Pdia6 – Protein disulfide-isomerase A6 in Mesocricetus auratus [A0A1U7RB20]

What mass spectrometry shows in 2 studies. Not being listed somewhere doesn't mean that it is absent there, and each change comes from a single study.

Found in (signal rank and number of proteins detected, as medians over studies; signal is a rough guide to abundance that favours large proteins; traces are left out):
  BHK-21 cells; #19 of 7000 (1 study)
  inferior colliculus; #530 of 5000 (1 study)

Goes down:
  hamster BHK-21 fibroblast cells | 4 °C cold exposure vs 37 °C | 1.6-fold (n=4)